**Protein abundance in Moorella thermoacetica ATCC 39073 cells, with and without CdS photosensitizer (rows 1–466 of 1399)**

Moorella thermoacetica is a thermophilic, strictly anaerobic acetogenic bacterium that fixes CO2 into acetate through the Wood–Ljungdahl (reductive acetyl-CoA) pathway. Coating the cells with cadmium sulfide nanoparticles turns them into a photosynthetic biohybrid, in which light-excited CdS supplies electrons for CO2 fixation. Whole cells were lysed in SDS and urea, digested with trypsin and analysed by label-free mass spectrometry. Cultures with and without the CdS photosensitizer are combined here and cannot be told apart.

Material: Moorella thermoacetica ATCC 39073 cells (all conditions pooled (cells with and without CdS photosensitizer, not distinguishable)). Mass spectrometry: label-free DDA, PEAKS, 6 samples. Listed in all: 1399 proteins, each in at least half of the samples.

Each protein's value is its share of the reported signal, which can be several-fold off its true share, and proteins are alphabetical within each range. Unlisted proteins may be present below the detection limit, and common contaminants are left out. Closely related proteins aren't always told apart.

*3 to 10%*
* groEL1 Chaperonin GroEL 1
* Moth_0064 Pyruvate:ferredoxin oxidoreductase
* Moth_0607 Pyruvate, phosphate dikinase
* Moth_2022 D-xylose-binding periplasmic protein
* Moth_2343 Copper amine oxidase-like protein

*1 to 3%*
* fhs Formate--tetrahydrofolate ligase
* ilvC Ketol-acid reductoisomerase (NADP(+))
* Moth_0262 Glyceraldehyde-3-phosphate dehydrogenase
* Moth_1179 Glutamate synthase (NADPH) GltB2 subunit
* Moth_1201 Acetyl-CoA decarbonylase/synthase gamma subunit
* Moth_1202 CO-methylating acetyl-CoA synthase
* Moth_1203 Carbon monoxide dehydrogenase
* Moth_1600 Dissimilatory sulfite reductase beta subunit
* Moth_1601 Dissimilatory sulfite reductase alpha subunit
* Moth_1879 Rubrerythrin
* Moth_2026 Xylose isomerase
* tuf Elongation factor Tu

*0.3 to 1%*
* ackA Acetate kinase
* argG Argininosuccinate synthase
* codY Global transcriptional regulator CodY
* eno Enolase
* folD Bifunctional protein FolD
* fprA Nitric oxide reductase
* groEL2 Chaperonin GroEL 2
* groES Co-chaperonin GroES
* hcp Hydroxylamine reductase
* iscS Cysteine desulfurase IscS
* ispH 4-hydroxy-3-methylbut-2-enyl diphosphate reductase
* Moth_0020 D-3-phosphoglycerate dehydrogenase
* Moth_0123 M18 family aminopeptidase
* Moth_0162 ATPases with chaperone activity, ATP-binding subunit
* Moth_0188 SLH domain-containing protein
* Moth_0231 Radical SAM
* Moth_0400 Citrate lyase
* Moth_0508 glucose-6-phosphate isomerase
* Moth_1142 Elongation factor G
* Moth_1181 Phosphate propanoyltransferase
* Moth_1194 4Fe-4S ferredoxin, iron-sulfur binding protein
* Moth_1197 Dihydropteroate synthase, DHPS
* Moth_1198 Acetyl-CoA decarbonylase/synthase delta subunit
* Moth_1517 Sulfide dehydrogenase (Flavoprotein) subunit SudA
* Moth_1518 Sulfide dehydrogenase (Flavoprotein) subunit SudB
* Moth_1632 DsrC-like protein
* Moth_1834 Nitroreductase
* Moth_1911 Iron-containing alcohol dehydrogenase
* Moth_1963 Carbon starvation protein CstA
* Moth_1967 5-oxoprolinase (ATP-hydrolyzing)
* Moth_1996 Ornithine carbamoyltransferase
* Moth_2116 Corrinoid methyltransferase, Methanosarcina species
* Moth_2502 Amino acid/amide ABC transporter substrate-binding protein, HAAT family
* pgk Phosphoglycerate kinase
* rplL Large ribosomal subunit protein bL12
* xylB Xylulose kinase

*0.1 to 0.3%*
* ade Adenine deaminase
* alaS Alanine--tRNA ligase
* argD Acetylornithine aminotransferase
* asd Aspartate-semialdehyde dehydrogenase
* aspS Aspartate--tRNA(Asp/Asn) ligase
* atpA ATP synthase subunit alpha
* atpD ATP synthase subunit beta
* atpE ATP synthase subunit c
* bzaA 5-hydroxybenzimidazole synthase BzaA
* bzaB 5-hydroxybenzimidazole synthase BzaB
* clpP ATP-dependent Clp protease proteolytic subunit
* dapL LL-diaminopimelate aminotransferase
* dnaK Chaperone protein DnaK
* fdhA Formate dehydrogenase alpha subunit
* fusA Elongation factor G
* gatA Glutamyl-tRNA(Gln) amidotransferase subunit A
* gatB Aspartyl/glutamyl-tRNA(Asn/Gln) amidotransferase subunit B
* gltX Glutamate--tRNA ligase
* glyS Glycine--tRNA ligase beta subunit
* guaB Inosine-5'-monophosphate dehydrogenase
* hisC Histidinol-phosphate aminotransferase
* hppA1 Putative K(+)-stimulated pyrophosphate-energized sodium pump 1
* hrb High molecular weight rubredoxin
* ileS Isoleucine--tRNA ligase
* ilvD Dihydroxy-acid dehydratase
* ilvE Branched-chain-amino-acid aminotransferase
* leuA 2-isopropylmalate synthase
* leuB 3-isopropylmalate dehydrogenase
* leuC 3-isopropylmalate dehydratase large subunit
* leuS Leucine--tRNA ligase
* lysS Lysine--tRNA ligase
* metG Methionine--tRNA ligase
* metK S-adenosylmethionine synthase
* Moth_0019 Tritium exchange subunit
* Moth_0024 DoxX
* Moth_0085 Bacterial nucleoid protein Hbs
* Moth_0401 Malate dehydrogenase (Oxaloacetate decarboxylating)
* Moth_0404 Glycerate kinase
* Moth_0542 Septum site-determining protein MinD
* Moth_0638 AAA+ ATPase domain-containing protein
* Moth_0731 Zn-dependent hydrolases of the beta-lactamase fold protein
* Moth_0993 Isocitrate dehydrogenase (NADP)
* Moth_1109 4Fe-4S ferredoxin, iron-sulfur binding protein
* Moth_1191 Methylenetetrahydrofolate reductase
* Moth_1286 Rubrerythrin
* Moth_1294 Glutamine synthetase
* Moth_1304 Aspartokinase
* Moth_1306 Threonine synthase
* Moth_1309 O-succinylhomoserine sulfhydrylase
* Moth_1335 3-deoxy-D-arabinoheptulosonate-7-phosphate synthase
* Moth_1418 2-hydroxyglutaryl-CoA dehydratase, D-component
* Moth_1490 Aminotransferase
* Moth_1524 Biotin carboxylase
* Moth_1525 Acetyl-CoA carboxylase, biotin carboxyl carrier protein
* Moth_1551 N-terminal methylation protein
* Moth_1635 Sulfate exporter family transporter
* Moth_1646 Peptidase dimerization
* Moth_1654 Iron-sulfur cluster carrier protein
* Moth_1706 Cysteine synthase
* Moth_1763 Dihydrolipoyl dehydrogenase
* Moth_1786 Radical SAM
* Moth_1882 Aconitase
* Moth_1908 Respiratory nitrate reductase alpha subunit apoprotein
* Moth_1966 5-oxoprolinase (ATP-hydrolyzing)
* Moth_2000 Pyridoxal-5'-phosphate-dependent enzyme, beta subunit
* Moth_2052 Adenylosuccinate lyase
* Moth_2088 SLH domain-containing protein
* Moth_2242 BREX system P-loop protein BrxC
* Moth_2286 Ornithine carbamoyltransferase
* Moth_2293 2,5-dihydroxypyridine 5,6-dioxygenase
* Moth_2295 Extradiol ring-cleavage dioxygenase, class III enzyme, subunit B
* Moth_2314 Respiratory-chain NADH dehydrogenase, 51 kDa subunit
* Moth_2404 Fructose-bisphosphate aldolase
* Moth_2413 Major facilitator superfamily MFS_1
* mreB Cell shape-determining protein MreB
* pdxS Pyridoxal 5'-phosphate synthase subunit PdxS
* pfkA ATP-dependent 6-phosphofructokinase
* pnp Polyribonucleotide nucleotidyltransferase
* proA Gamma-glutamyl phosphate reductase
* purA Adenylosuccinate synthetase
* purC Phosphoribosylaminoimidazole-succinocarboxamide synthase
* purH Bifunctional purine biosynthesis protein PurH
* purL Phosphoribosylformylglycinamidine synthase subunit PurL
* rplC Large ribosomal subunit protein uL3
* rplE Large ribosomal subunit protein uL5
* rplJ Large ribosomal subunit protein uL10
* rplS Large ribosomal subunit protein bL19
* rplY Large ribosomal subunit protein bL25
* rpoA DNA-directed RNA polymerase subunit alpha
* rpoB DNA-directed RNA polymerase subunit beta
* rpoC DNA-directed RNA polymerase subunit beta'
* rpsC Small ribosomal subunit protein uS3
* rpsD Small ribosomal subunit protein uS4
* serS Serine--tRNA ligase
* tal Probable transaldolase
* thrS Threonine--tRNA ligase
* tig Trigger factor
* tpiA Triosephosphate isomerase
* tsf Elongation factor Ts
* valS Valine--tRNA ligase
* xylG Xylose import ATP-binding protein XylG
* ychF Ribosome-binding ATPase YchF

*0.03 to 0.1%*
* adk Adenylate kinase
* ahcY Adenosylhomocysteinase
* argB Acetylglutamate kinase
* argH Argininosuccinate lyase
* argJ Arginine biosynthesis bifunctional protein ArgJ
* argS Arginine--tRNA ligase
* atpG ATP synthase gamma chain
* carB Carbamoyl phosphate synthase large chain
* cinA Putative competence-damage inducible protein
* cobQ Cobyric acid synthase
* cobT Nicotinate-nucleotide--dimethylbenzimidazole phosphoribosyltransferase
* dapB 4-hydroxy-tetrahydrodipicolinate reductase
* ddl D-alanine--D-alanine ligase
* deoB Phosphopentomutase
* drdI 5-deoxyribose 1-phosphate isomerase
* efp Elongation factor P
* era GTPase Era
* frr Ribosome-recycling factor
* ftsZ Cell division protein FtsZ
* glmM Phosphoglucosamine mutase
* glmU Bifunctional protein GlmU
* glyA Serine hydroxymethyltransferase
* glyQ Glycine--tRNA ligase alpha subunit
* gpmI 2,3-bisphosphoglycerate-independent phosphoglycerate mutase
* greA Transcription elongation factor GreA
* guaA GMP synthase [glutamine-hydrolyzing]
* gyrA DNA gyrase subunit A
* gyrB DNA gyrase subunit B
* hemL Glutamate-1-semialdehyde 2,1-aminomutase
* hfq RNA-binding protein Hfq
* hisA 1-(5-phosphoribosyl)-5-[(5-phosphoribosylamino)methylideneamino] imidazole-4-carboxamide isomerase
* hisS Histidine--tRNA ligase
* hpf Ribosome hibernation promoting factor
* hppA2 K(+)-insensitive pyrophosphate-energized proton pump 2
* hslU ATP-dependent protease ATPase subunit HslU
* infB Translation initiation factor IF-2
* khpA RNA-binding protein KhpA
* lysA Diaminopimelate decarboxylase
* mcsB Protein-arginine kinase
* Moth_0003 Beta sliding clamp
* Moth_0013 PTS system D-fructose-specific IIB component (F1P-forming), Frc family / PTS system D-fructose-specific IIC component (F1P-forming), Frc family
* Moth_0014 PTS system IIA component, Fru family
* Moth_0016 Phosphoenolpyruvate-protein phosphotransferase
* Moth_0047 Transcriptional regulator, AbrB family
* Moth_0110 Dihydropteroate synthase
* Moth_0115 Phosphate-specific transport system accessory protein PhoU
* Moth_0124 SirA-like protein
* Moth_0154 Aldehyde ferredoxin oxidoreductase
* Moth_0189 SLH domain-containing protein
* Moth_0221 Phosphoglucomutase
* Moth_0236 Transketolase subunit A
* Moth_0237 Transketolase subunit B
* Moth_0272 Metal dependent phosphohydrolase
* Moth_0317 Uncharacterized protein
* Moth_0374 NADPH-dependent FMN reductase
* Moth_0397 Succinyl-CoA synthetase (ADP-forming) beta subunit
* Moth_0399 Succinyl-CoA synthetase (ADP-forming) alpha subunit
* Moth_0419 PfkB
* Moth_0460 Amidohydrolase
* Moth_0465 ABC transporter, substrate-binding protein, aliphatic sulfonate
* Moth_0473 Phosphate-binding protein
* Moth_0495 CRISPR-associated protein, Csd2 family
* Moth_0503 AMP-dependent synthetase and ligase
* Moth_0513 Phenylacetate-coenzyme A ligase
* Moth_0514 ACT domain protein
* Moth_0517 N-acetylmuramoyl-L-alanine amidase
* Moth_0572 Methyl-accepting chemotaxis sensory transducer
* Moth_0589 Histidine triad (HIT) protein
* Moth_0606 Putative pyruvate, phosphate dikinase regulatory protein
* Moth_0612 Monosaccharide ABC transporter substrate-binding protein, CUT2 family
* Moth_0621 NADPH-dependent FMN reductase
* Moth_0637 BREX-3 system P-loop-containing protein BrxF
* Moth_0639 DNA methylase N-4/N-6
* Moth_0656 SLH domain-containing protein
* Moth_0673 UDP-glucose 4-epimerase
* Moth_0697 AIR synthase related protein-like protein
* Moth_0705 Probable 6-oxopurine nucleoside phosphorylase
* Moth_0716 Phage shock protein A, PspA
* Moth_0722 Aldehyde ferredoxin oxidoreductase
* Moth_0730 Apolipoprotein A1/A4/E domain protein
* Moth_0736 Peptidase S1 and S6, chymotrypsin/Hap
* Moth_0740 Methyl-accepting chemotaxis sensory transducer
* Moth_0741 Chemotaxis protein CheW
* Moth_0742 Chemotaxis protein CheA
* Moth_0809 4Fe-4S ferredoxin, iron-sulfur binding protein
* Moth_0810 Cysteine-rich domain-containing protein
* Moth_0811 Heterodisulfide reductase subunit
* Moth_0814 4Fe-4S ferredoxin, iron-sulfur binding protein
* Moth_0815 4Fe-4S ferredoxin, iron-sulfur binding protein
* Moth_0816 Oxidoreductase FAD/NAD(P)-binding protein
* Moth_0867 Hydroxymethylpyrimidine/phosphomethylpyrimidine kinase
* Moth_0891 Putative regulatory protein Moth_0891
* Moth_0895 Predicted D-glycerate permease
* Moth_0919 Phosphoesterase
* Moth_0946 Probable nitronate monooxygenase
* Moth_0950 3-oxoacyl-[acyl-carrier-protein] synthase 2
* Moth_0990 Hydantoinase/oxoprolinase
* Moth_1005 CoA enzyme activase
* Moth_1023 DUF2148 domain-containing protein
* Moth_1024 Iron-containing alcohol dehydrogenase
* Moth_1110 PPC domain-containing protein
* Moth_1126 Amino acid ABC transporter substrate-binding protein, PAAT family
* Moth_1134 Putative signal transduction protein with CBS domains
* Moth_1136 Putative signal transduction protein with CBS domains
* Moth_1137 Vitamin B12-dependent ribonucleotide reductase
* Moth_1148 Hydroxyneurosporene synthase (CrtC)
* Moth_1176 UbiE/COQ5 methyltransferase
* Moth_1187 RNA-metabolising metallo-beta-lactamase
* Moth_1192 Zinc-finger protein
* Moth_1193 F420-non-reducing hydrogenase subunit D
* Moth_1195 Cysteine-rich domain-containing protein
* Moth_1196 Heterodisulfide reductase, C subunit
* Moth_1199 Cobyrinic acid a,c-diamide synthase
* Moth_1200 Ferredoxin
* Moth_1246 Delta-aminolevulinic acid dehydratase
* Moth_1285 Desulfoferrodoxin
* Moth_1302 Dihydroorotase
* Moth_1307 Homoserine dehydrogenase
* Moth_1486 OsmC-like protein
* Moth_1492 5-carboxymethyl-2-hydroxymuconate delta-isomerase
* Moth_1537 AraC family transcriptional regulator
* Moth_1539 Peptidase M24
* Moth_1542 Metalloprotease TldD
* Moth_1554 Type II secretion system protein E (GspE)
* Moth_1599 Dissimilatory sulfite reductase B
* Moth_1606 Putative sulfite reductase-associated electron transfer protein DsrK
* Moth_1633 4Fe-4S ferredoxin-type domain-containing protein
* Moth_1645 Methyltransferase domain-containing protein
* Moth_1664 Tyrosine lyase ThiH
* Moth_1717 NAD(P)-dependent iron-only hydrogenase catalytic subunit
* Moth_1718 NAD(P)-dependent iron-only hydrogenase diaphorase component flavoprotein
* Moth_1731 CRISPR-associated autoregulator, Cst2 family
* Moth_1764 Glutamine synthetase
* Moth_1785 Aminotransferase
* Moth_1790 Copper amine oxidase-like protein
* Moth_1836 nicotinate phosphoribosyltransferase
* Moth_1847 Purine phosphorylase, family 2
* Moth_1866 ArCR
* Moth_1867 Pyruvate kinase
* Moth_1892 OsmC-like protein
* Moth_1938 Pyruvate carboxyltransferase
* Moth_1953 Nucleoside-binding protein
* Moth_1955 Aminotransferase
* Moth_1962 Peptidase M20D, amidohydrolase
* Moth_1970 UBA/THIF-type NAD/FAD binding fold protein
* Moth_1999 Xanthine dehydrogenase, molybdenum binding subunit apoprotein
* Moth_2006 Predicted sulfurylase large subunit, molybdopterin cytosine dinucleotide biosynthesis
* Moth_2020 Xylose transport system permease protein XylH
* Moth_2023 DUF4380 domain-containing protein
* Moth_2029 Methyl-accepting chemotaxis sensory transducer
* Moth_2112 Ferredoxin
* Moth_2115 5-methyltetrahydrofolate--homocysteine S-methyltransferase
* Moth_2145 SLH domain-containing protein
* Moth_2205 Flavin reductase-like, FMN-binding protein
* Moth_2256 Acetolactate synthase
* Moth_2258 Acetolactate synthase
* Moth_2276 Pyruvate ferredoxin/flavodoxin oxidoreductase
* Moth_2277 Indolepyruvate oxidoreductase subunit IorA
* Moth_2278 Phenylacetate-coenzyme A ligase
* Moth_2308 FAD linked oxidase-like protein
* Moth_2310 FAD dependent oxidoreductase
* Moth_2341 SLH domain-containing protein
* Moth_2387 UDP-N-acetylglucosamine 2-epimerase (non-hydrolyzing)
* Moth_2414 inorganic diphosphatase
* Moth_2491 PHP-like protein
* Moth_2506 Spore germination protein-like protein
* Moth_2511 NH(3)-dependent NAD(+) synthetase
* Moth_2514 Pyruvate kinase C-terminal domain-containing protein
* mqnE Aminodeoxyfutalosine synthase
* mtaD 5-methylthioadenosine/S-adenosylhomocysteine deaminase
* murD UDP-N-acetylmuramoylalanine--D-glutamate ligase
* murE UDP-N-acetylmuramoyl-L-alanyl-D-glutamate--2,6-diaminopimelate ligase
* nnr Bifunctional NAD(P)H-hydrate repair enzyme Nnr
* nuoD NADH-quinone oxidoreductase subunit D
* panC Pantothenate synthetase
* pdxT Pyridoxal 5'-phosphate synthase subunit PdxT
* pfp Pyrophosphate--fructose 6-phosphate 1-phosphotransferase
* pheT Phenylalanine--tRNA ligase beta subunit
* proS Proline--tRNA ligase
* prs Ribose-phosphate pyrophosphokinase
* purD Phosphoribosylamine--glycine ligase
* purE N5-carboxyaminoimidazole ribonucleotide mutase
* purF Amidophosphoribosyltransferase
* purM Phosphoribosylformylglycinamidine cyclo-ligase
* purN Phosphoribosylglycinamide formyltransferase
* pyrB Aspartate carbamoyltransferase catalytic subunit
* pyrG CTP synthase
* pyrR Bifunctional protein PyrR
* recA Protein RecA
* rex Redox-sensing transcriptional repressor Rex
* ribBA Riboflavin biosynthesis protein RibBA
* ribH 6,7-dimethyl-8-ribityllumazine synthase
* rplA Large ribosomal subunit protein uL1
* rplB Large ribosomal subunit protein uL2
* rplD Large ribosomal subunit protein uL4
* rplF Large ribosomal subunit protein uL6
* rplI Large ribosomal subunit protein bL9
* rplK Large ribosomal subunit protein uL11
* rplM Large ribosomal subunit protein uL13
* rplN Large ribosomal subunit protein uL14
* rplO Large ribosomal subunit protein uL15
* rplP Large ribosomal subunit protein uL16
* rplR Large ribosomal subunit protein uL18
* rplU Large ribosomal subunit protein bL21
* rplV Large ribosomal subunit protein uL22
* rpsB Small ribosomal subunit protein uS2
* rpsE Small ribosomal subunit protein uS5
* rpsF Small ribosomal subunit protein bS6
* rpsG Small ribosomal subunit protein uS7
* rpsH Small ribosomal subunit protein uS8
* rpsI Small ribosomal subunit protein uS9
* rpsK Small ribosomal subunit protein uS11
* rpsL Small ribosomal subunit protein uS12
* rpsM Small ribosomal subunit protein uS13
* secA Protein translocase subunit SecA
* secD Protein translocase subunit SecD
* secF Protein-export membrane protein SecF
* selA L-seryl-tRNA(Sec) selenium transferase
* speE Polyamine aminopropyltransferase
* thiC Phosphomethylpyrimidine synthase
* thiE Thiamine-phosphate synthase
* thiG Thiazole synthase
* thiL Thiamine-monophosphate kinase
* trpB Tryptophan synthase beta chain
* trpC Indole-3-glycerol phosphate synthase
* trpD Anthranilate phosphoribosyltransferase
* trpE Anthranilate synthase component 1
* trpS Tryptophan--tRNA ligase
* tyrS Tyrosine--tRNA ligase

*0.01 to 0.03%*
* argC N-acetyl-gamma-glutamyl-phosphate reductase
* aroC Chorismate synthase
* aroE Shikimate dehydrogenase (NADP(+))
* atpF ATP synthase subunit b
* cysS Cysteine--tRNA ligase
* dapA 4-hydroxy-tetrahydrodipicolinate synthase
* dapF Diaminopimelate epimerase
* ffh Signal recognition particle protein
* ftsH ATP-dependent zinc metalloprotease FtsH
* ftsY Signal recognition particle receptor FtsY
* gcvH Glycine cleavage system H protein
* infC Translation initiation factor IF-3
* khpB RNA-binding protein KhpB
* leuD 3-isopropylmalate dehydratase small subunit
* Moth_0073 Transcriptional regulator, GntR family
* Moth_0084 MazG family protein
* Moth_0149 Quinate 5-dehydrogenase
* Moth_0181 Transposase (putative) YhgA-like domain-containing protein
* Moth_0214 Uncharacterized protein
* Moth_0366 Uncharacterized protein
* Moth_0414 Sulfonate/nitrate transport system ATP-binding protein
* Moth_0420 2-keto-3-deoxy-phosphogluconate aldolase
* Moth_0486 DUF4352 domain-containing protein
* Moth_0565 RNA-binding region RNP-1
* Moth_0717 PspA-associated domain-containing protein
* Moth_0803 Stage 0 sporulation protein A homolog
* Moth_0877 Pyruvate formate-lyase activating enzyme
* Moth_0932 Molybdopterin molybdenumtransferase
* Moth_0948 3-oxoacyl-[acyl-carrier-protein] reductase
* Moth_0989 Histone deacetylase superfamily
* Moth_1011 Uncharacterized protein
* Moth_1078 RNA 2',3'-cyclic phosphodiesterase
* Moth_1092 Precorrin-4 C11-methyltransferase
* Moth_1131 Stage 0 sporulation protein A homolog
* Moth_1178 Glycerol operon regulatory protein
* Moth_1189 Transcriptional regulator, AsnC family
* Moth_1228 Copper amine oxidase-like protein
* Moth_1386 Anaerobic dimethyl sulfoxide reductase, A subunit, DmsA/YnfE
* Moth_1438 Putative heavy-metal chelation domain-containing protein
* Moth_1447 Cobalamin B12-binding protein
* Moth_1475 Anti-sigma-factor antagonist (STAS) domain protein
* Moth_1523 Alkaline shock protein 23
* Moth_1541 Peptidase U62, modulator of DNA gyrase
* Moth_1593 Oxalate oxidoreductase subunit delta
* Moth_1604 Putative sulfite reductase-associated electron transfer protein DsrO
* Moth_1673 Thioredoxin
* Moth_1704 Probable transcriptional regulatory protein Moth_1704
* Moth_1710 Penicillin-binding protein 1A
* Moth_1732 CRISPR-associated protein CXXC-CXXC domain-containing protein
* Moth_1734 Iron-only hydrogenase maturation protein HydG
* Moth_1754 TrkA
* Moth_1907 4Fe-4S ferredoxin, iron-sulfur binding protein
* Moth_1931 Hemerythrin HHE cation binding domain protein
* Moth_1949 FAD dependent oxidoreductase
* Moth_1971 Cysteine synthase
* Moth_1998 Threonine synthase
* Moth_2072 Transposase
* Moth_2074 Transposase
* Moth_2083 Copper amine oxidase-like protein
* Moth_2106 Hypoxanthine phosphoribosyltransferase
* Moth_2257 Acetolactate synthase small subunit
* Moth_2364 Peptidase S8 and S53, subtilisin, kexin, sedolisin
* Moth_2420 Thioredoxin reductase
* Moth_2498 Amino acid/amide ABC transporter ATP-binding protein 2, HAAT family
* Moth_2503 Selenocysteine-specific elongation factor
* murA UDP-N-acetylglucosamine 1-carboxyvinyltransferase
* nuoH NADH-quinone oxidoreductase subunit H
* nusA Transcription termination/antitermination protein NusA
* panB 3-methyl-2-oxobutanoate hydroxymethyltransferase
* polA DNA polymerase I
* proC Pyrroline-5-carboxylate reductase
* pstB Phosphate import ATP-binding protein PstB
* pyrC Dihydroorotase
* pyrE Orotate phosphoribosyltransferase
* pyrH Uridylate kinase
* rplT Large ribosomal subunit protein bL20
* rplW Large ribosomal subunit protein uL23
* rpsJ Small ribosomal subunit protein uS10
* rpsO Small ribosomal subunit protein uS15
* secY Protein translocase subunit SecY
* sigA RNA polymerase sigma factor SigA
* thiI Probable tRNA sulfurtransferase

Wood–Ljungdahl pathway enzymes rank high: the carbon monoxide dehydrogenase/acetyl-CoA synthase complex (Moth_1201–1203, Moth_1198), formate–tetrahydrofolate ligase and FolD, along with pyruvate:ferredoxin oxidoreductase. Proteins for xylose uptake and use (a xylose-binding periplasmic protein, xylose isomerase and xylulose kinase) are also prominent, as are both subunits of dissimilatory sulfite reductase.